# Caenorhabditis elegans Endophilin-Related Protein (erp-1)

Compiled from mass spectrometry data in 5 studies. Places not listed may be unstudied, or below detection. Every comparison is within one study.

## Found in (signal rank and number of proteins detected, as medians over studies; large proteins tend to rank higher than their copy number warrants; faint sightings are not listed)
- whole body  rank 2500 of 5100 (2 studies, 2000 to 3100)

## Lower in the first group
- L3 larvae (exiting dauer) vs dauer larvae — whole daf-2(e1370) mutant Caenorhabditis elegans larvae — quantified only in dauer (n=3)
- day 5 vs day 1 of adulthood, wild type — whole adult C. elegans worms — 2.2× (n=4)

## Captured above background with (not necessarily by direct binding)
- DAF-16::TurboID pull-down vs control line pull-down, wild-type background — streptavidin pull-downs of biotinylated proteins from whole Caenorhabditis elegans animals — quantified only in DAF-16 wild type (n=3)
- DAF-16::TurboID pull-down in daf-2(e1370) vs control line pull-down — streptavidin pull-downs of biotinylated proteins from whole Caenorhabditis elegans animals — quantified only in DAF-16 daf-2 (n=3)